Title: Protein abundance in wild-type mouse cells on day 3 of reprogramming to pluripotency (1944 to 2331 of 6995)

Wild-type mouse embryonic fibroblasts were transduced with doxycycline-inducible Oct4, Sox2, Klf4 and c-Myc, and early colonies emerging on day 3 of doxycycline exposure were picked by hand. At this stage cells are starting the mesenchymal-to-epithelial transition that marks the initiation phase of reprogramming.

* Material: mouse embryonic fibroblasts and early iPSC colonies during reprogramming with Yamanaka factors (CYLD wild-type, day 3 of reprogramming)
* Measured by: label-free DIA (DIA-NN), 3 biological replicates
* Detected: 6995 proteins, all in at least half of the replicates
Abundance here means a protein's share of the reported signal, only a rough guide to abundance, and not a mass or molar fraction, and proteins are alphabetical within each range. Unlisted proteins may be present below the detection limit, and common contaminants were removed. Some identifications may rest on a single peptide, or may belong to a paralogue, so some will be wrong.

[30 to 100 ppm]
Gene,Name
2200002D01Rik,RIKEN cDNA 2200002D01 gene
Aaas,Aladin
Aarsd1,Alanyl-tRNA editing protein Aarsd1
Aatf,Protein AATF
Acad8,"Isobutyryl-CoA dehydrogenase, mitochondrial"
Acp6,Lysophosphatidic acid phosphatase type 6
Acsl4,Long-chain-fatty-acid--CoA ligase 4
Acyp1,Acylphosphatase-1
Adat2,tRNA-specific adenosine deaminase 2
Afg2a,ATPase family gene 2 protein homolog A
Ak3,"GTP:AMP phosphotransferase AK3, mitochondrial"
Akap1,"A-kinase anchor protein 1, mitochondrial"
Akap8,A-kinase anchor protein 8
Akr1c13,Aldo-keto reductase family 1 member C13
Aldh3a2,Aldehyde dehydrogenase family 3 member A2
Alg5,Dolichyl-phosphate beta-glucosyltransferase
Anpep,Aminopeptidase N
Ap1g1,AP-1 complex subunit gamma-1
Apbb2,Amyloid beta precursor protein binding family B member 2
Apeh,Acylamino-acid-releasing enzyme
Aqr,RNA helicase aquarius
Arfgap1,ADP-ribosylation factor GTPase-activating protein 1
Arid1a,AT-rich interactive domain-containing protein 1A
Arl3,ADP-ribosylation factor-like protein 3
Arrb1,Beta-arrestin-1
Arvcf/Ncbp1,Splicing regulator ARVCF
Ascc1,Activating signal cointegrator 1 complex subunit 1
Atp11c,Phospholipid-transporting ATPase 11C
Atp6v1c1,V-type proton ATPase subunit C 1
Atp6v1d,V-type proton ATPase subunit D
Atpaf1,ATP synthase mitochondrial F1 complex assembly factor 1
Atrx,Transcriptional regulator ATRX
Aup1,Lipid droplet-regulating VLDL assembly factor AUP1
Basp1,Brain acid soluble protein 1
Baz1a,Bromodomain adjacent to zinc finger domain protein 1A
Brcc3,Lys-63-specific deubiquitinase BRCC36
Brix1,Ribosome biogenesis protein BRX1 homolog
Brwd1,Bromodomain and WD repeat-containing protein 1
Bspry,B box and SPRY domain-containing protein
Bud23,18S rRNA (guanine-N(7))-methyltransferase
Cadm3,Cell adhesion molecule 3
Camk2g,Calcium/calmodulin-dependent protein kinase type II subunit gamma
Carnmt1,Carnosine N-methyltransferase
Cask,Peripheral plasma membrane protein CASK
Cav2,Caveolin-2
Cavin2,Caveolae-associated protein 2
Ccdc47,PAT complex subunit CCDC47
Ccdc50,Coiled-coil domain-containing protein 50
Ccdc6,Coiled-coil domain-containing protein 6
Ccnb1,G2/mitotic-specific cyclin-B1
Cd109,CD109 antigen
Cd2ap,CD2-associated protein
Cdc23,Cell division cycle protein 23 homolog
Cdc40,Pre-mRNA-processing factor 17
Cdc42bpb,Serine/threonine-protein kinase MRCK beta
Cdh11,Cadherin-11
Cep250,Centrosome-associated protein CEP250
Cers5,Ceramide synthase 5
Chmp2a,Charged multivesicular body protein 2a
Col6a2,Collagen alpha-2(VI) chain
Cops8,COP9 signalosome complex subunit 8
Copz1,Coatomer subunit zeta-1
Coro6/Coro1c,Coronin-6
Cox15,Heme A synthase COX15
Cox6b1,Cytochrome c oxidase subunit 6B1
Cpsf1,Cleavage and polyadenylation specificity factor subunit 1
Cpsf3,Cleavage and polyadenylation specificity factor subunit 3
Cpt2,"Carnitine O-palmitoyltransferase 2, mitochondrial"
Crk,Adapter molecule crk
Crkl,Crk-like protein
Crlf3,Cytokine receptor-like factor 3
Crnkl1,Crooked neck-like protein 1
Csnk2a2,Casein kinase II subunit alpha'
Cul3,Cullin-3
Cwc15,Spliceosome-associated protein CWC15 homolog
Cwc22,Pre-mRNA-splicing factor CWC22 homolog
Cwc27,Spliceosome-associated protein CWC27 homolog
Cyp20a1,Cytochrome P450 20A1
Dap3,Small ribosomal subunit protein mS29
Dcaf1,DDB1- and CUL4-associated factor 1
Dcps,m7GpppX diphosphatase
Ddx23,RNA helicase
Ddx31,ATP-dependent DNA helicase DDX31
Dennd4c,DENN domain-containing protein 4C
Dglucy,"D-glutamate cyclase, mitochondrial"
Dhcr7,7-dehydrocholesterol reductase
Dhrs4,Dehydrogenase/reductase SDR family member 4
Dhrs7b,Dehydrogenase/reductase SDR family member 7B
Dhx29,ATP-dependent RNA helicase DHX29
Dhx38,RNA helicase
Dip2b,Disco-interacting protein 2 homolog B
Dlg1,Disks large homolog 1
Dlgap4,Disks large-associated protein 4
Dnaaf10,Dynein axonemal assembly factor 10
Dnajc10,DnaJ homolog subfamily C member 10
Dnajc11,DnaJ homolog subfamily C member 11
Dnm2,Dynamin-2
Dock7,Dedicator of cytokinesis protein 7
Dph5,Diphthine methyl ester synthase
Dpp9,Dipeptidyl peptidase 9
Drg2,Developmentally-regulated GTP-binding protein 2
Dtd1,D-aminoacyl-tRNA deacylase 1
Dynlt3,Dynein light chain Tctex-type 3
Ebp,"3-beta-hydroxysteroid-Delta(8),Delta(7)-isomerase"
Eci1,"Enoyl-CoA delta isomerase 1, mitochondrial"
Efhd2,EF-hand domain-containing protein D2
Ehd3/Ehd1,EH domain-containing protein 3
Ehd4/Ehd3/Ehd1,EH domain-containing protein 4
Eif1ad,Probable RNA-binding protein EIF1AD
Elp2,Elongator complex protein 2
Emc7,Endoplasmic reticulum membrane protein complex subunit 7
Emg1,Ribosomal RNA small subunit methyltransferase NEP1
Epdr1,Mammalian ependymin-related protein 1
Ergic3,Endoplasmic reticulum-Golgi intermediate compartment protein 3
Ero1a,ERO1-like protein alpha
Exoc5,Exocyst complex component 5
Exosc7,Exosome complex exonuclease RRP42
Fam114a1,Protein Noxp20
Fam114a2,Protein FAM114A2
Fam98b,Protein FAM98B
Fancd2,Fanconi anemia group D2 protein homolog
Fbxw8,F-box/WD repeat-containing protein 8
Fcf1,rRNA-processing protein FCF1 homolog
Fhl2,Four and a half LIM domains protein 2
Fip1l1,Pre-mRNA 3'-end-processing factor FIP1
Fmr1,Fragile X messenger ribonucleoprotein 1
Frmd8,FERM domain-containing protein 8
Fsaf1,40S small subunit processome assembly factor 1
Fubp3,Far upstream element (FUSE)-binding protein 3
Gaa,Lysosomal alpha-glucosidase
Gatad2a,Transcriptional repressor p66 alpha
Gatad2b,Transcriptional repressor p66-beta
Gfpt1,Glutamine--fructose-6-phosphate aminotransferase [isomerizing] 1
Ggh,Gamma-glutamyl hydrolase
Ghitm,Growth hormone-inducible transmembrane protein
Gnai2,Guanine nucleotide-binding protein G(i) subunit alpha-2
Gnl1,Guanine nucleotide-binding protein-like 1
Golim4,Golgi integral membrane protein 4
Gpx1,Glutathione peroxidase 1
Gpx4,Phospholipid hydroperoxide glutathione peroxidase GPX4
Gpx8,Probable glutathione peroxidase 8
Grhpr,Glyoxylate reductase/hydroxypyruvate reductase
H6pd,GDH/6PGL endoplasmic bifunctional protein
Hars2,"Histidine--tRNA ligase, mitochondrial"
Hat1,Histone acetyltransferase type B catalytic subunit
Hdac2,Histone deacetylase 2
Hectd1,E3 ubiquitin-protein ligase HECTD1
Herc4,Probable E3 ubiquitin-protein ligase HERC4
Hgs,Hepatocyte growth factor-regulated tyrosine kinase substrate
Hnrnpr,Heterogeneous nuclear ribonucleoprotein R
Hp1bp3,Heterochromatin protein 1-binding protein 3
Hsd17b8,(3R)-3-hydroxyacyl-CoA dehydrogenase
Htra2,"Serine protease HTRA2, mitochondrial"
Ifi30,Gamma-interferon-inducible lysosomal thiol reductase
Igbp1,Immunoglobulin-binding protein 1
Igf1r,Insulin-like growth factor 1 receptor
Ilf2,Interleukin enhancer-binding factor 2
Ilk,Scaffold protein ILK
IntS13,Integrator complex subunit 13
Ints3,Integrator complex subunit 3
Irf3,Interferon regulatory factor 3
Itpa,Inosine triphosphate pyrophosphatase
Itpr3,"Inositol 1,4,5-trisphosphate-gated calcium channel ITPR3"
Itsn2,Intersectin-2
Kmt2d,Histone-lysine N-methyltransferase 2D
Kras/Hras,GTPase KRas
Kti12,Protein KTI12 homolog
Larp7,La-related protein 7
Lgals9,Galectin-9
Lgmn,Legumain
Lig3,DNA ligase 3
Lima1,LIM domain and actin-binding protein 1
Llph,Protein LLP homolog
Lmnb2,Lamin-B2
Lnpk,Endoplasmic reticulum junction formation protein lunapark
Lpp,Lipoma-preferred partner homolog
Lrrc47,Leucine-rich repeat-containing protein 47
Lsm8,U6 snRNA-associated Sm-like protein LSm8
Ltv1,Protein LTV1 homolog
Lypla1,Acyl-protein thioesterase 1
Man1c1,"alpha-1,2-Mannosidase"
Map6,Microtubule-associated protein 6
Mapk14,Mitogen-activated protein kinase 14
Mapk8/Mapk9,Mitogen-activated protein kinase 8
Mapkapk2/Mapkapk3,MAP kinase-activated protein kinase 2
Mars2,"Methionine--tRNA ligase, mitochondrial"
Mbd3/Mbd2,Methyl-CpG-binding domain protein 3
Mecr,"Enoyl-[acyl-carrier-protein] reductase, mitochondrial"
Memo1,Protein MEMO1
Mfap1a/Mfap1b,Microfibrillar-associated protein 1A
Mgst3,"Glutathione S-transferase 3, mitochondrial"
Mia3,Transport and Golgi organization protein 1 homolog
Micos10,MICOS complex subunit Mic10
Mrpl1,Large ribosomal subunit protein uL1m
Mrpl11,Large ribosomal subunit protein uL11m
Mrpl12,Large ribosomal subunit protein bL12m
Mrpl16,Large ribosomal subunit protein uL16m
Mrpl20,Large ribosomal subunit protein bL20m
Mrpl27,Large ribosomal subunit protein bL27m
Mrpl3,Large ribosomal subunit protein uL3m
Mrpl38,Large ribosomal subunit protein mL38
Mrpl44,Large ribosomal subunit protein mL44
Mrps18a,Large ribosomal subunit protein mL66
Mrps25,Small ribosomal subunit protein mS25
Mrps26,Small ribosomal subunit protein mS26
Mrps30,Large ribosomal subunit protein mL65
Mrps35,Small ribosomal subunit protein mS35
Msh2,DNA mismatch repair protein Msh2
Msto1,Protein misato homolog 1
Mtif3,"Translation initiation factor IF-3, mitochondrial"
Mtr,Methionine synthase
Mvp,Major vault protein
Nans,N-acetylneuraminate-9-phosphate synthase
Naxe,NAD(P)H-hydrate epimerase
Ncapg,"Non-SMC condensin I complex, subunit G"
Ncaph,Condensin complex subunit 2
Ncaph2,Condensin-2 complex subunit H2
Nccrp1,F-box only protein 50
Ncln,BOS complex subunit NCLN
Ndufb4,NADH dehydrogenase [ubiquinone] 1 beta subcomplex subunit 4
Ndufs2,"NADH dehydrogenase [ubiquinone] iron-sulfur protein 2, mitochondrial"
Ndufs3,"NADH dehydrogenase [ubiquinone] iron-sulfur protein 3, mitochondrial"
Ngdn,Neuroguidin
Nhlrc2,NHL repeat-containing protein 2
Nip7,60S ribosome subunit biogenesis protein NIP7 homolog
Nipsnap2,Protein NipSnap homolog 2
Nmd3,60S ribosomal export protein NMD3
Noc3l,Nucleolar complex protein 3 homolog
Nop10,H/ACA ribonucleoprotein complex subunit 3
Npat,Protein NPAT
Nploc4,Nuclear protein localization protein 4 homolog
Nqo1,NAD(P)H dehydrogenase [quinone] 1
Nt5c2,Cytosolic purine 5'-nucleotidase
Nucks1,Nuclear ubiquitous casein and cyclin-dependent kinase substrate 1
Nup43,Nucleoporin Nup43
Nup54,Nuclear pore complex protein Nup54
Opa1,"Dynamin-like GTPase OPA1, mitochondrial"
Osbpl8,Oxysterol-binding protein-related protein 8
Pabpn1,Polyadenylate-binding protein 2
Paf1,RNA polymerase II-associated factor 1 homolog
Pak1/Pak3/Pak2,Serine/threonine-protein kinase PAK 1
Pak3/Pak2,Serine/threonine-protein kinase PAK 3
Pawr,PRKC apoptosis WT1 regulator protein
Pdcd2,Programmed cell death protein 2
Pgm2,Phosphopentomutase
Pgrmc2,Membrane-associated progesterone receptor component 2
Phax,Phosphorylated adapter RNA export protein
Picalm,Phosphatidylinositol-binding clathrin assembly protein
Pigw,Glucosaminyl-phosphatidylinositol-acyltransferase PIGW
Pih1d1,PIH1 domain-containing protein 1
Pitpnb,Phosphatidylinositol transfer protein beta isoform
Plekhf2,Pleckstrin homology domain-containing family F member 2
Plod2,"Procollagen-lysine,2-oxoglutarate 5-dioxygenase 2"
Plrg1,Pleiotropic regulator 1
Pnpt1,"Polyribonucleotide nucleotidyltransferase 1, mitochondrial"
Pola1,DNA polymerase alpha catalytic subunit
Polr1d,DNA-directed RNA polymerases I and III subunit RPAC2
Polr1e,DNA-directed RNA polymerase I subunit RPA49
Polr3c,DNA-directed RNA polymerase III subunit RPC3
Ppan,Suppressor of SWI4 1 homolog
Ppih,Peptidyl-prolyl cis-trans isomerase H
Ppp2r5d,Serine/threonine-protein phosphatase 2A 56 kDa regulatory subunit
Ppp4r1,Serine/threonine-protein phosphatase 4 regulatory subunit 1
Ppp6r3,Serine/threonine-protein phosphatase 6 regulatory subunit 3
Prpf31,U4/U6 small nuclear ribonucleoprotein Prp31
Prpf38b,Pre-mRNA-splicing factor 38B
Prps1,Ribose-phosphate pyrophosphokinase 1
Psmb8,Proteasome subunit beta type-8
Psmf1,Proteasome inhibitor PI31 subunit
Ptpa,Serine/threonine-protein phosphatase 2A activator
Ptpn1,Tyrosine-protein phosphatase non-receptor type 1
Pum1,Pumilio homolog 1
Pwp2,Periodic tryptophan protein 2 homolog
Rab3gap2,Rab3 GTPase-activating protein non-catalytic subunit
Rabac1,Prenylated Rab acceptor protein 1
Rabepk,Rab9 effector protein with kelch motifs
Rbfox2,RNA binding protein fox-1 homolog 2
Rbm15,RNA-binding protein 15
Rbm26,RNA-binding protein 26
Rbm7,RNA-binding protein 7
Rbms3/Rbms2,"RNA-binding motif, single-stranded-interacting protein 3"
Rbp1,Retinol-binding protein 1
Reep3,Receptor expression-enhancing protein 3
Rexo2,"Oligoribonuclease, mitochondrial"
Rfc5,Replication factor C subunit 5
Rnf213,E3 ubiquitin-protein ligase RNF213
Rnmt,mRNA cap guanine-N(7) methyltransferase
Rock2,Rho-associated protein kinase 2
Romo1,Reactive oxygen species modulator 1
Rpa1,Replication protein A 70 kDa DNA-binding subunit
Rpa3,Replication protein A 14 kDa subunit
Rpp30,Ribonuclease P protein subunit p30
Rps19bp1,Active regulator of SIRT1
Rps6ka3,Ribosomal protein S6 kinase alpha-3
Rras,Ras-related protein R-Ras
Rrm2,Ribonucleoside-diphosphate reductase subunit M2
Rrp1,Ribosomal RNA processing protein 1 homolog A
Rrp7a,Ribosomal RNA-processing protein 7 homolog A
Rsu1,Ras suppressor protein 1
Rtf1,RNA polymerase-associated protein RTF1 homolog
S100a6,Protein S100-A6
Scamp3,Secretory carrier-associated membrane protein 3
Scamp4,Secretory carrier-associated membrane protein 4
Scd2/Scd1,Stearoyl-CoA desaturase 2
Scp2,Sterol carrier protein 2
Sec24b,"Sec24-related gene family, member B (S. cerevisiae)"
Selenos,Selenoprotein S
Senp3,Sentrin-specific protease 3
Sgpl1,Sphingosine-1-phosphate lyase 1
Sh3bp1,SH3 domain-binding protein 1
Sh3gl1,Endophilin-A2
Shc1,SHC-transforming protein 1
Slc12a2,Solute carrier family 12 member 2
Slc16a1,Monocarboxylate transporter 1
Slc25a1,"Tricarboxylate transport protein, mitochondrial"
Slc25a10,Mitochondrial dicarboxylate carrier
Slc25a11,Mitochondrial 2-oxoglutarate/malate carrier protein
Slc30a7,Zinc transporter 7
Slc6a17,Sodium-dependent neutral amino acid transporter SLC6A17
Smarcd2,SWI/SNF-related matrix-associated actin-dependent regulator of chromatin subfamily D member 2
Smchd1,Structural maintenance of chromosomes flexible hinge domain-containing protein 1
Smg9,Nonsense-mediated mRNA decay factor SMG9
Smpd4,Sphingomyelin phosphodiesterase 4
Snrpc,U1 small nuclear ribonucleoprotein C
Snx1,Sorting nexin-1
Snx2,Sorting nexin-2
Snx7,Sorting nexin-7
Specc1,Cytospin-B
Sptlc2,Serine palmitoyltransferase 2
Sqstm1,Sequestosome-1
Srsf4,Serine/arginine-rich splicing factor 4
Ssbp1,"Single-stranded DNA-binding protein, mitochondrial"
Stat3,Signal transducer and activator of transcription 3
Stau1,Double-stranded RNA-binding protein Staufen homolog 1
Stx7,Syntaxin-7
Sumo2/Sumo3,Small ubiquitin-related modifier 2
Suv39h2,Histone-lysine N-methyltransferase SUV39H2
Syne1,Nesprin-1
Synj2bp,Synaptojanin-2-binding protein
Tbc1d15,TBC1 domain family member 15
Tbcd,Tubulin-specific chaperone D
Tfe3/Tfeb,Transcription factor E3
Tfg,TFG protein
Tigar,"Fructose-2,6-bisphosphatase TIGAR"
Tln2,Talin-2
Tmed5,Transmembrane emp24 domain-containing protein 5
Tmed7,Transmembrane p24-trafficking protein 7
Tmem201,Transmembrane protein 201
Trim16,Tripartite motif-containing protein 16
Trim25,E3 ubiquitin/ISG15 ligase TRIM25
Trir,Telomerase RNA component interacting RNase
Tubg1,Tubulin gamma-1 chain
Txn2,"Thioredoxin, mitochondrial"
Uap1,UDP-N-acetylhexosamine pyrophosphorylase
Uba52,Ubiquitin-ribosomal protein eL40 fusion protein
Ube2d1,Ubiquitin-conjugating enzyme E2 D1
Ube2o,(E3-independent) E2 ubiquitin-conjugating enzyme UBE2O
Ubr1,E3 ubiquitin-protein ligase UBR1
Ubxn1,UBX domain-containing protein 1
Ugp2,UTP--glucose-1-phosphate uridylyltransferase
Uhrf1,E3 ubiquitin-protein ligase UHRF1
Uhrf1bp1,UHRF1 (ICBP90)-binding protein 1
Uqcr10,Cytochrome b-c1 complex subunit 9
Use1,Vesicle transport protein USE1
Utp3,Something about silencing protein 10
Utp4,U3 small nucleolar RNA-associated protein 4 homolog
Vamp8,Vesicle-associated membrane protein 8
Wbp2,WW domain-binding protein 2
Wdr36,WD repeat domain 36
Wdr5,WD repeat-containing protein 5
Wdr55,WD repeat-containing protein 55
Wdr74,WD repeat-containing protein 74
Wdr75,WD repeat-containing protein 75
Wdr82,WD repeat-containing protein 82
Wwox,WW domain-containing oxidoreductase
Xpnpep3,Xaa-Pro aminopeptidase 3
Xrcc1,DNA repair protein XRCC1
Ykt6,Synaptobrevin homolog YKT6
Ythdc1,YTH domain-containing protein 1
Ythdf3/Ythdf2,YTH domain-containing family protein 3
Zc3h18,Zinc finger CCCH domain-containing protein 18
Zc3h8,Zinc finger CCCH domain-containing protein 8
Zc3hav1,Zinc finger CCCH-type antiviral protein 1
Znf207,BUB3-interacting and GLEBS motif-containing protein ZNF207
Znf330,Zinc finger protein 330
Znf516,Zinc finger protein 516
Zswim8,Zinc finger SWIM domain-containing protein 8
Zw10,Centromere/kinetochore protein zw10 homolog